# Arabidopsis thaliana At1g76140 Prolyl endopeptidase

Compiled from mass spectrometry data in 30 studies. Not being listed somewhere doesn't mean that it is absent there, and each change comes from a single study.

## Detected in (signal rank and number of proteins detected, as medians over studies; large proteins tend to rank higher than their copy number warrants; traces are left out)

- embryo | no. 440 of 1900 (1 study)
- leaf epidermis | no. 740 of 3700 (1 study)
- mature pollen | no. 760 of 3700 (1 study)
- leaf epidermis (Arabidopsis thaliana with Fusarium graminearum) | no. 850 of 3600 (1 study)
- rosette | no. 800 of 2500 (1 study)
- root | no. 1400 of 6600 (3 studies, 970 to 1500)
- seedling | no. 1600 of 4700 (9 studies, middle half 1500 to 1800)
- whole plant | no. 1600 of 4600 (5 studies, 1200 to 4500)
- leaf | no. 1500 of 3100 (5 studies, 1100 to 2100)
- seed | no. 2500 of 7800 (1 study)
- shoot | no. 2300 of 5000 (2 studies, 2200 to 2300)
- dry seed | no. 1900 of 2800 (1 study)

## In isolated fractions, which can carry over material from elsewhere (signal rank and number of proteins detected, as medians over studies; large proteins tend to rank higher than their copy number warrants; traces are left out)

- hypocotyl, cytosol | no. 360 of 2900 (1 study)
- cell suspension culture, soluble fraction | no. 920 of 6000 (1 study)
- leaf apoplast, apoplastic fluid | no. 510 of 1800 (1 study)
- leaf apoplast, apoplastic fluid (Arabidopsis thaliana with Albugo laibachii) | no. 580 of 2000 (1 study)
- leaf apoplast, apoplastic fluid (Arabidopsis thaliana with Albugo candida) | no. 600 of 2000 (1 study)